## COA7 – Cytochrome c oxidase assembly factor 7, Bos taurus

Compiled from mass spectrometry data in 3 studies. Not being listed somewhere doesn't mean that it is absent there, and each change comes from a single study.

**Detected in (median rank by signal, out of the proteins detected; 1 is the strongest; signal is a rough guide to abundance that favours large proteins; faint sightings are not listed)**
* testis [rank 2400 of 4400 (1 study)]
* MDBK cells (Bos taurus with Caprine alphaherpesvirus 1) [rank 2100 of 3100 (1 study)]
* kidney [rank 3000 of 5200 (1 study)]